Effect of drought during seed filling on embryo metabolites of barley landrace HOR 2110

Plants of the malting barley landrace HOR 2110 were exposed after flowering either to drought (soil kept at 15% field capacity) or to regular watering at the same temperature. Embryos were then dissected from the dry, after-ripened seeds and profiled by gas chromatography–mass spectrometry. Any differences therefore reflect the maternal environment during seed filling, not stress applied to the seed itself.

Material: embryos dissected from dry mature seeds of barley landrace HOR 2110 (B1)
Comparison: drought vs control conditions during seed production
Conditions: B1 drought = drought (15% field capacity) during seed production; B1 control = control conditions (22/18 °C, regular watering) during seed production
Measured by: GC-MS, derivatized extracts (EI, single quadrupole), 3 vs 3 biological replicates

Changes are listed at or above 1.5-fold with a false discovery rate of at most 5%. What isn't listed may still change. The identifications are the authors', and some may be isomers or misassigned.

Of 95 compounds tested, 3 were higher and 2 lower in “B1 drought” than in “B1 control”.

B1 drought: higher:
Fumaric acid; 2.4×
Leucine; 1.7×
Isoleucine; 1.6×

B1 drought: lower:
Xylitol; 2×
Tryptophan; 1.6×

Drought raised fumaric acid, a citric acid cycle intermediate, and the branched-chain amino acids leucine and isoleucine, which often accumulate when plants are short of water. Xylitol, a sugar alcohol, went down. The stress was applied to the mother plant, so these changes were carried over into the mature, dried seed.